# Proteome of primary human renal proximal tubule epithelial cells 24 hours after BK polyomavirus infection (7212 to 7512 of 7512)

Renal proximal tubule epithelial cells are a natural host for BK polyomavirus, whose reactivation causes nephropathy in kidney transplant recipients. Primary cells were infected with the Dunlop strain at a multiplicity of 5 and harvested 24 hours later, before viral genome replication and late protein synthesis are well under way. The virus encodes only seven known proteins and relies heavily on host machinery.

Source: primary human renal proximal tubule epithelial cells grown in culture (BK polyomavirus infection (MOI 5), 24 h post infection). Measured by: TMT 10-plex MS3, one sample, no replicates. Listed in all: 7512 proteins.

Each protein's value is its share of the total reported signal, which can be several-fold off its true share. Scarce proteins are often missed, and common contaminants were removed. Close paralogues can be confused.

| rank | gene name | name | abundance (ppm) |
| --- | --- | --- | --- |
| 7212 | PSMG4 | Proteasome assembly chaperone 4 | 9.2 |
| 7213 | RNF19A | E3 ubiquitin-protein ligase RNF19A | 9.2 |
| 7214 | ZNG1A | Zinc-regulated GTPase metalloprotein activator 1A | 9.2 |
| 7215 | ZNF28 | Zinc finger protein 28 | 9.2 |
| 7216 | PALMD | Palmdelphin | 9.2 |
| 7217 | SENP8 | Sentrin-specific protease 8 | 9.2 |
| 7218 | PADI1 | Protein-arginine deiminase type-1 | 9.2 |
| 7219 | RFT1 | Man(5)GlcNAc(2)-PP-dolichol translocation protein RFT1 | 9.1 |
| 7220 | LSM14B | Protein LSM14 homolog B | 9.1 |
| 7221 | RNF135 | E3 ubiquitin-protein ligase RNF135 | 9.1 |
| 7222 | SLC6A15 | Sodium-dependent neutral amino acid transporter B(0)AT2 | 9.1 |
| 7223 | USP6NL | USP6 N-terminal-like protein | 9.1 |
| 7224 | LIAS | Lipoyl synthase, mitochondrial | 9.1 |
| 7225 | SPEG | Striated muscle preferentially expressed protein kinase | 9.1 |
| 7226 | PTPN21 | Tyrosine-protein phosphatase non-receptor type 21 | 9.1 |
| 7227 | PBX3 | Pre-B-cell leukemia transcription factor 3 | 9 |
| 7228 | ANKRD16 | Ankyrin repeat domain-containing protein 16 | 9 |
| 7229 | PGGHG | Protein-glucosylgalactosylhydroxylysine glucosidase | 9 |
| 7230 | GPR143 | G-protein coupled receptor 143 | 9 |
| 7231 | IPP | Actin-binding protein IPP | 9 |
| 7232 | DCAF5 | DDB1- and CUL4-associated factor 5 | 8.9 |
| 7233 | MARCHF7 | E3 ubiquitin-protein ligase MARCHF7 | 8.9 |
| 7234 | RNF187 | E3 ubiquitin-protein ligase RNF187 | 8.9 |
| 7235 | TRIM27 | Zinc finger protein RFP | 8.9 |
| 7236 | UBE2W | Ubiquitin-conjugating enzyme E2 W | 8.9 |
| 7237 | C4orf33 | UPF0462 protein C4orf33 | 8.8 |
| 7238 | HSD17B2 | 17-beta-hydroxysteroid dehydrogenase type 2 | 8.8 |
| 7239 | FAM83A | Protein FAM83A | 8.8 |
| 7240 | SHB | SH2 domain-containing adapter protein B | 8.8 |
| 7241 | RCAN1 | Calcipressin-1 | 8.8 |
| 7242 | TRAF3IP2 | E3 ubiquitin ligase TRAF3IP2 | 8.8 |
| 7243 | GPBP1L1 | Vasculin-like protein 1 | 8.8 |
| 7244 | CAV2 | Caveolin-2 | 8.8 |
| 7245 | CCDC102A | Coiled-coil domain-containing protein 102A | 8.7 |
| 7246 | DYNLT3 | Dynein light chain Tctex-type 3 | 8.7 |
| 7247 | BUB1 | Mitotic checkpoint serine/threonine-protein kinase BUB1 | 8.7 |
| 7248 | SNRNP35 | U11/U12 small nuclear ribonucleoprotein 35 kDa protein | 8.7 |
| 7249 | ELF2 | ETS-related transcription factor Elf-2 | 8.7 |
| 7250 | MAP3K1 | Mitogen-activated protein kinase kinase kinase 1 | 8.7 |
| 7251 | WWOX | WW domain-containing oxidoreductase | 8.7 |
| 7252 | FMC1 | Protein FMC1 homolog | 8.7 |
| 7253 | RND3 | Rho-related GTP-binding protein RhoE | 8.6 |
| 7254 | WWC3 | Protein WWC3 | 8.6 |
| 7255 | ZNF516 | Zinc finger protein 516 | 8.6 |
| 7256 | USP53 | Ubiquitin carboxyl-terminal hydrolase 53 | 8.6 |
| 7257 | B4GALT7 | Beta-1,4-galactosyltransferase 7 | 8.6 |
| 7258 | FAM8A1 | Protein FAM8A1 | 8.6 |
| 7259 | HOXC10 | Homeobox protein Hox-C10 | 8.5 |
| 7260 | PROS1 | Vitamin K-dependent protein S | 8.5 |
| 7261 | LGR4 | Leucine-rich repeat-containing G-protein coupled receptor 4 | 8.4 |
| 7262 | TSEN2 | tRNA-splicing endonuclease subunit Sen2 | 8.4 |
| 7263 | FAM219B | Protein FAM219B | 8.4 |
| 7264 | MTURN | Maturin | 8.4 |
| 7265 | FEM1B | Protein fem-1 homolog B | 8.4 |
| 7266 | TMC6 | Transmembrane channel-like protein 6 | 8.4 |
| 7267 | ULK4 | Serine/threonine-protein kinase ULK4 | 8.4 |
| 7268 | NCAPH2 | Condensin-2 complex subunit H2 | 8.4 |
| 7269 | FBXO2 | F-box only protein 2 | 8.4 |
| 7270 | PPP1R16A | Protein phosphatase 1 regulatory subunit 16A | 8.3 |
| 7271 | P2RX4 | P2X purinoceptor 4 | 8.3 |
| 7272 | STAT5B | Signal transducer and activator of transcription 5B | 8.3 |
| 7273 | RHBDD1 | Rhomboid-related protein 4 | 8.3 |
| 7274 | DAPK2 | Death-associated protein kinase 2 | 8.3 |
| 7275 | SCOC | Short coiled-coil protein | 8.3 |
| 7276 | HAX1 | HCLS1-associated protein X-1 | 8.2 |
| 7277 | RC3H1 | Roquin-1 | 8.2 |
| 7278 | RNF126 | E3 ubiquitin-protein ligase RNF126 | 8.2 |
| 7279 | IER5 | Immediate early response gene 5 protein | 8.2 |
| 7280 | ATP9A | Probable phospholipid-transporting ATPase IIA | 8.2 |
| 7281 | PHLDA2 | Pleckstrin homology-like domain family A member 2 | 8.2 |
| 7282 | RFX3 | Transcription factor RFX3 | 8.2 |
| 7283 | TMEM131L | Transmembrane protein 131-like | 8.1 |
| 7284 | R3HCC1L | Coiled-coil domain-containing protein R3HCC1L | 8.1 |
| 7285 | CNN1 | Calponin-1 | 8.1 |
| 7286 | COQ5 | 2-methoxy-6-polyprenyl-1,4-benzoquinol methylase, mitochondrial | 8.1 |
| 7287 | PLEKHG1 | Pleckstrin homology domain-containing family G member 1 | 8.1 |
| 7288 | RNF145 | RING finger protein 145 | 8 |
| 7289 | THEM4 | Acyl-coenzyme A thioesterase THEM4 | 8 |
| 7290 | ZC3H8 | Zinc finger CCCH domain-containing protein 8 | 8 |
| 7291 | TUBE1 | Tubulin epsilon chain | 8 |
| 7292 | FBXO7 | F-box only protein 7 | 8 |
| 7293 | USF1 | Upstream stimulatory factor 1 | 8 |
| 7294 | DMWD | Dystrophia myotonica WD repeat-containing protein | 8 |
| 7295 | GPATCH2 | G patch domain-containing protein 2 | 8 |
| 7296 | ZZZ3 | ZZ-type zinc finger-containing protein 3 | 7.9 |
| 7297 | KDM4C | Lysine-specific demethylase 4C | 7.9 |
| 7298 | TFEB | Transcription factor EB | 7.9 |
| 7299 | SATB2 | DNA-binding protein SATB2 | 7.9 |
| 7300 | ATG2A | Autophagy-related protein 2 homolog A | 7.9 |
| 7301 | ASPM | Abnormal spindle-like microcephaly-associated protein | 7.9 |
| 7302 | ZC3H3 | Zinc finger CCCH domain-containing protein 3 | 7.8 |
| 7303 | USP38 | Ubiquitin carboxyl-terminal hydrolase 38 | 7.8 |
| 7304 | ZNF827 | Zinc finger protein 827 | 7.8 |
| 7305 | R3HDM4 | R3H domain-containing protein 4 | 7.8 |
| 7306 | SMAD5 | Mothers against decapentaplegic homolog 5 | 7.8 |
| 7307 | BMAL2 | Basic helix-loop-helix ARNT-like protein 2 | 7.8 |
| 7308 | PARD3B | Partitioning defective 3 homolog B | 7.8 |
| 7309 | B4GAT1 | Beta-1,4-glucuronyltransferase 1 | 7.7 |
| 7310 | TRNAU1AP | tRNA selenocysteine 1-associated protein 1 | 7.7 |
| 7311 | NPNT | Nephronectin | 7.7 |
| 7312 | ABHD17A | Alpha/beta hydrolase domain-containing protein 17A | 7.7 |
| 7313 | SLFN11 | Schlafen family member 11 | 7.7 |
| 7314 | HDAC8 | Histone deacetylase 8 | 7.7 |
| 7315 | DLL1 | Delta-like protein 1 | 7.6 |
| 7316 | TBC1D16 | TBC1 domain family member 16 | 7.6 |
| 7317 | IFI30 | Gamma-interferon-inducible lysosomal thiol reductase | 7.6 |
| 7318 | HYI | Putative hydroxypyruvate isomerase | 7.6 |
| 7319 | TMEM154 | Transmembrane protein 154 | 7.6 |
| 7320 | WDFY2 | WD repeat and FYVE domain-containing protein 2 | 7.6 |
| 7321 | ZC3H6 | Zinc finger CCCH domain-containing protein 6 | 7.5 |
| 7322 | TRERF1 | Breast cancer anti-estrogen resistance 2 | 7.5 |
| 7323 | SLC1A3 | Excitatory amino acid transporter 1 | 7.5 |
| 7324 | DDIT4 | DNA damage-inducible transcript 4 protein | 7.5 |
| 7325 | ST3GAL4 | CMP-N-acetylneuraminate-beta-galactosamide-alpha-2,3-sialyltransferase 4 | 7.5 |
| 7326 | UBN2 | Ubinuclein-2 | 7.5 |
| 7327 | RNLS | Renalase | 7.5 |
| 7328 | ARMCX4 | Armadillo repeat-containing X-linked protein 4 | 7.5 |
| 7329 | KPTN | KICSTOR complex protein kaptin | 7.4 |
| 7330 | CARD19 | Caspase recruitment domain-containing protein 19 | 7.4 |
| 7331 | ATP5B | ATP synthase subunit beta, mitochondrial | 7.4 |
| 7332 | LYSMD1 | LysM and putative peptidoglycan-binding domain-containing protein 1 | 7.4 |
| 7333 | HMG20B | SWI/SNF-related matrix-associated actin-dependent regulator of chromatin subfamily E member 1-related | 7.4 |
| 7334 | TMEM33 | Transmembrane protein 33 | 7.4 |
| 7335 | HDGFL3 | Hepatoma-derived growth factor-related protein 3 | 7.4 |
| 7336 | DCAF11 | DDB1- and CUL4-associated factor 11 | 7.4 |
| 7337 | CYP2S1 | Cytochrome P450 2S1 | 7.4 |
| 7338 | PAPLN | Papilin | 7.3 |
| 7339 | ADCY3 | Adenylate cyclase type 3 | 7.3 |
| 7340 | SUSD6 | Sushi domain-containing protein 6 | 7.3 |
| 7341 | PIAS3 | E3 SUMO-protein ligase PIAS3 | 7.3 |
| 7342 | DERL1 | Derlin-1 | 7.2 |
| 7343 | MT-ATP6 | ATP synthase F(0) complex subunit a | 7.2 |
| 7344 | PTGS2 | Prostaglandin G/H synthase 2 | 7.2 |
| 7345 | WHAMM | WASP homolog-associated protein with actin, membranes and microtubules | 7.2 |
| 7346 | ANKRD10 | Ankyrin repeat domain-containing protein 10 | 7.2 |
| 7347 | TOMM20 | Mitochondrial import receptor subunit TOM20 homolog | 7.1 |
| 7348 | SPPL2B | Signal peptide peptidase-like 2B | 7.1 |
| 7349 | HPS1 | BLOC-3 complex member HPS1 | 7.1 |
| 7350 | CRTC1 | CREB-regulated transcription coactivator 1 | 7.1 |
| 7351 | KAT14 | Cysteine-rich protein 2-binding protein | 7.1 |
| 7352 | SLITRK6 | SLIT and NTRK-like protein 6 | 7.1 |
| 7353 | KLK6 | Kallikrein-6 | 7 |
| 7354 | STS | Steryl-sulfatase | 7 |
| 7355 | PSMD6 | 26S proteasome non-ATPase regulatory subunit 6 | 7 |
| 7356 | DAPP1 | Dual adapter for phosphotyrosine and 3-phosphotyrosine and 3-phosphoinositide | 7 |
| 7357 | SLC14A1 | Urea transporter 1 | 7 |
| 7358 | BLZF1 | Golgin-45 | 6.9 |
| 7359 | MAFF | Transcription factor MafF | 6.9 |
| 7360 | PIAS1 | E3 SUMO-protein ligase PIAS1 | 6.9 |
| 7361 | SAV1 | Protein salvador homolog 1 | 6.9 |
| 7362 | HEG1 | Protein HEG homolog 1 | 6.8 |
| 7363 | PRR14 | Proline-rich protein 14 | 6.8 |
| 7364 | NTHL1 | Endonuclease III-like protein 1 | 6.8 |
| 7365 | PKIA | cAMP-dependent protein kinase inhibitor alpha | 6.8 |
| 7366 | PPCDC | Phosphopantothenoylcysteine decarboxylase | 6.8 |
| 7367 | NTAQ1 | Protein N-terminal glutamine amidohydrolase | 6.8 |
| 7368 | NCCRP1 | F-box only protein 50 | 6.8 |
| 7369 | PDF | Peptide deformylase, mitochondrial | 6.7 |
| 7370 | LXN | Latexin | 6.7 |
| 7371 | SLC36A1 | Proton-coupled amino acid transporter 1 | 6.7 |
| 7372 | SLC1A4 | Neutral amino acid transporter A | 6.7 |
| 7373 | CP | Ceruloplasmin | 6.7 |
| 7374 | CBX4 | E3 SUMO-protein ligase CBX4 | 6.6 |
| 7375 | DTX2 | Probable E3 ubiquitin-protein ligase DTX2 | 6.6 |
| 7376 | C12orf60 | Uncharacterized protein C12orf60 | 6.6 |
| 7377 | TRIB3 | Tribbles homolog 3 | 6.6 |
| 7378 | TUBAL3 | Tubulin alpha chain-like 3 | 6.6 |
| 7379 | IFT22 | Intraflagellar transport protein 22 homolog | 6.6 |
| 7380 | SPINK7 | Serine protease inhibitor Kazal-type 7 | 6.5 |
| 7381 | STAMBPL1 | AMSH-like protease | 6.5 |
| 7382 | PRKD3 | Serine/threonine-protein kinase D3 | 6.5 |
| 7383 | CHRAC1 | Chromatin accessibility complex protein 1 | 6.5 |
| 7384 | DCTN6 | Dynactin subunit 6 | 6.5 |
| 7385 | LRP11 | Low-density lipoprotein receptor-related protein 11 | 6.5 |
| 7386 | GPR107 | Protein GPR107 | 6.5 |
| 7387 | SREK1IP1 | Protein SREK1IP1 | 6.4 |
| 7388 | C2orf88 | Small membrane A-kinase anchor protein | 6.4 |
| 7389 | CYRIA | CYFIP-related Rac1 interactor A | 6.4 |
| 7390 | HPSE | Heparanase | 6.4 |
| 7391 | LIPE | Hormone-sensitive lipase | 6.3 |
| 7392 | DHRSX | Polyprenol dehydrogenase | 6.3 |
| 7393 | RNF141 | RING finger protein 141 | 6.3 |
| 7394 | UFM1 | Ubiquitin-fold modifier 1 | 6.3 |
| 7395 | MTRF1 | Peptide chain release factor 1, mitochondrial | 6.3 |
| 7396 | TBC1D25 | TBC1 domain family member 25 | 6.3 |
| 7397 | MSRB2 | Methionine-R-sulfoxide reductase B2, mitochondrial | 6.3 |
| 7398 | PLSCR3 | Phospholipid scramblase 3 | 6.3 |
| 7399 | UPRT | Uracil phosphoribosyltransferase homolog | 6.3 |
| 7400 | EVA1A | Protein eva-1 homolog A | 6.3 |
| 7401 | SLC7A6OS | Probable RNA polymerase II nuclear localization protein SLC7A6OS | 6.2 |
| 7402 | DUSP23 | Dual specificity protein phosphatase 23 | 6.2 |
| 7403 | MYBL2 | Myb-related protein B | 6.2 |
| 7404 | BLOC1S3 | Biogenesis of lysosome-related organelles complex 1 subunit 3 | 6.2 |
| 7405 | IGSF1 | Immunoglobulin superfamily member 1 | 6.2 |
| 7406 | KITLG | Kit ligand | 6.1 |
| 7407 | BRMS1 | Breast cancer metastasis-suppressor 1 | 6.1 |
| 7408 | CERS3 | Ceramide synthase 3 | 6.1 |
| 7409 | RUSC2 | AP-4 complex accessory subunit RUSC2 | 6.1 |
| 7410 | PYGM | Glycogen phosphorylase, muscle form | 6.1 |
| 7411 | CCND2 | G1/S-specific cyclin-D2 | 6.1 |
| 7412 | LRMDA | Leucine-rich melanocyte differentiation-associated protein | 6 |
| 7413 | KAT6A | Histone acetyltransferase KAT6A | 6 |
| 7414 | SH3BGRL2 | SH3 domain-binding glutamic acid-rich-like protein 2 | 6 |
| 7415 | SFMBT1 | Scm-like with four MBT domains protein 1 | 6 |
| 7416 | CENPN | Centromere protein N | 6 |
| 7417 | NYNRIN | Protein NYNRIN | 6 |
| 7418 | SRF | Serum response factor | 5.9 |
| 7419 | ZNF362 | Zinc finger protein 362 | 5.9 |
| 7420 | ENTPD3 | Ectonucleoside triphosphate diphosphohydrolase 3 | 5.9 |
| 7421 | USP21 | Ubiquitin carboxyl-terminal hydrolase 21 | 5.9 |
| 7422 | MACC1 | Metastasis-associated in colon cancer protein 1 | 5.8 |
| 7423 | PRMT6 | Protein arginine N-methyltransferase 6 | 5.8 |
| 7424 | KDM4A | Lysine-specific demethylase 4A | 5.8 |
| 7425 | RNF39 | RING finger protein 39 | 5.8 |
| 7426 | JADE1 | Protein Jade-1 | 5.7 |
| 7427 | PRNP | Major prion protein | 5.7 |
| 7428 | SP4 | Transcription factor Sp4 | 5.7 |
| 7429 | SSX2IP | Afadin- and alpha-actinin-binding protein | 5.7 |
| 7430 | BAIAP2L2 | BAR/IMD domain-containing adapter protein 2-like 2 | 5.7 |
| 7431 | FIZ1 | Flt3-interacting zinc finger protein 1 | 5.6 |
| 7432 | RHOD | Rho-related GTP-binding protein RhoD | 5.6 |
| 7433 | MREG | Melanoregulin | 5.6 |
| 7434 | FERMT3 | Fermitin family homolog 3 | 5.6 |
| 7435 | NUDT14 | Uridine diphosphate glucose pyrophosphatase NUDT14 | 5.5 |
| 7436 | KCTD17 | BTB/POZ domain-containing protein KCTD17 | 5.5 |
| 7437 | SREBF1 | Sterol regulatory element-binding protein 1 | 5.5 |
| 7438 | TGFBR1 | TGF-beta receptor type-1 | 5.4 |
| 7439 | EAPP | E2F-associated phosphoprotein | 5.4 |
| 7440 | FAM168A | Protein FAM168A | 5.4 |
| 7441 | PDE5A | cGMP-specific 3',5'-cyclic phosphodiesterase | 5.4 |
| 7442 | DUSP14 | Dual specificity protein phosphatase 14 | 5.4 |
| 7443 | TUSC2 | Tumor suppressor candidate 2 | 5.3 |
| 7444 | ABCC5 | ATP-binding cassette sub-family C member 5 | 5.3 |
| 7445 | PASK | PAS domain-containing serine/threonine-protein kinase | 5.3 |
| 7446 | DUSP7 | Dual specificity protein phosphatase 7 | 5.3 |
| 7447 | RELL1 | RELT-like protein 1 | 5.3 |
| 7448 | MEF2D | Myocyte-specific enhancer factor 2D | 5.2 |
| 7449 | ARMC7 | Armadillo repeat-containing protein 7 | 5.2 |
| 7450 | RUSC1 | AP-4 complex accessory subunit RUSC1 | 5.2 |
| 7451 | ETFRF1 | Electron transfer flavoprotein regulatory factor 1 | 5.2 |
| 7452 | AK7 | Adenylate kinase 7 | 5.1 |
| 7453 | SLITRK4 | SLIT and NTRK-like protein 4 | 5.1 |
| 7454 | PEF1 | Peflin | 5.1 |
| 7455 | CBLB | E3 ubiquitin-protein ligase CBL-B | 5.1 |
| 7456 | RFXAP | Regulatory factor X-associated protein | 5.1 |
| 7457 | MPLKIP | M-phase-specific PLK1-interacting protein | 5 |
| 7458 | CDS1 | Phosphatidate cytidylyltransferase 1 | 5 |
| 7459 | POLH | DNA polymerase eta | 5 |
| 7460 | KIF18B | Kinesin-like protein KIF18B | 5 |
| 7461 | PSAP | Prosaposin | 5 |
| 7462 | CNTRL | Centriolin | 5 |
| 7463 | BAK1 | Bcl-2 homologous antagonist/killer | 5 |
| 7464 | DCBLD1 | Discoidin, CUB and LCCL domain-containing protein 1 | 5 |
| 7465 | DZIP3 | E3 ubiquitin-protein ligase DZIP3 | 4.9 |
| 7466 | CHCHD7 | Coiled-coil-helix-coiled-coil-helix domain-containing protein 7 | 4.9 |
| 7467 | SCAMP2 | Secretory carrier-associated membrane protein 2 | 4.9 |
| 7468 | YDJC | Carbohydrate deacetylase | 4.9 |
| 7469 | SLC2A13 | Proton myo-inositol cotransporter | 4.9 |
| 7470 | PIP4P2 | Type 2 phosphatidylinositol 4,5-bisphosphate 4-phosphatase | 4.9 |
| 7471 | NLRP1 | NACHT, LRR and PYD domains-containing protein 1 | 4.8 |
| 7472 | EXPH5 | Exophilin-5 | 4.8 |
| 7473 | RETREG2 | Reticulophagy regulator 2 | 4.7 |
| 7474 | TSPAN1 | Tetraspanin-1 | 4.7 |
| 7475 | KDF1 | Keratinocyte differentiation factor 1 | 4.7 |
| 7476 | GK5 | Glycerol kinase 5 | 4.7 |
| 7477 | MYO3B | Myosin-IIIb | 4.7 |
| 7478 | XIRP2 | Xin actin-binding repeat-containing protein 2 | 4.7 |
| 7479 | SIDT2 | SID1 transmembrane family member 2 | 4.7 |
| 7480 | COX15 | Heme A synthase COX15 | 4.4 |
| 7481 | RASSF5 | Ras association domain-containing protein 5 | 4.4 |
| 7482 | HPDL | 4-hydroxyphenylpyruvate dioxygenase-like protein | 4.4 |
| 7483 | COBLL1 | Cordon-bleu protein-like 1 | 4.4 |
| 7484 | ALS2CL | ALS2 C-terminal-like protein | 4.3 |
| 7485 | ZNF746 | Zinc finger protein 746 | 4.3 |
| 7486 | SCG2 | Secretogranin-2 | 4.3 |
| 7487 | ARG2 | Arginase-2, mitochondrial | 4.2 |
| 7488 | SLC9A9 | Sodium/hydrogen exchanger 9 | 4.2 |
| 7489 | SETD6 | N-lysine methyltransferase SETD6 | 4.2 |
| 7490 | KAT6B | Histone acetyltransferase KAT6B | 4.2 |
| 7491 | GLCCI1 | Glucocorticoid-induced transcript 1 protein | 4.2 |
| 7492 | CEP57 | Centrosomal protein of 57 kDa | 4.1 |
| 7493 | HID1 | Protein HID1 | 4.1 |
| 7494 | NUDT18 | 8-oxo-dGDP phosphatase NUDT18 | 4 |
| 7495 | LENG9 | Leukocyte receptor cluster member 9 | 3.9 |
| 7496 | MINDY4 | Probable ubiquitin carboxyl-terminal hydrolase MINDY-4 | 3.8 |
| 7497 | RBM48 | RNA-binding protein 48 | 3.8 |
| 7498 | MPND | MPN domain-containing protein | 3.8 |
| 7499 | IRAG2 | Inositol 1,4,5-triphosphate receptor associated 2 | 3.6 |
| 7500 | FAM193B | Protein FAM193B | 3.5 |
| 7501 | SLC39A7 | Zinc transporter SLC39A7 | 3.4 |
| 7502 | CTNNBIP1 | Beta-catenin-interacting protein 1 | 3.2 |
| 7503 | JMY | Junction-mediating and -regulatory protein | 3.1 |
| 7504 | LSM11 | U7 snRNA-associated Sm-like protein LSm11 | 2.9 |
| 7505 | TP53I11 | Tumor protein p53-inducible protein 11 | 2.9 |
| 7506 | ARHGEF4 | Rho guanine nucleotide exchange factor 4 | 2.9 |
| 7507 | RIPK3 | Receptor-interacting serine/threonine-protein kinase 3 | 2.9 |
| 7508 | FOXM1 | Forkhead box protein M1 | 2.8 |
| 7509 | BLNK | B-cell linker protein | 2.5 |
| 7510 | PRSS22 | Brain-specific serine protease 4 | 2.3 |
| 7511 | CGREF1 | Cell growth regulator with EF hand domain protein 1 | 2.1 |
| 7512 | SP6 | Transcription factor Sp6 | 1.9 |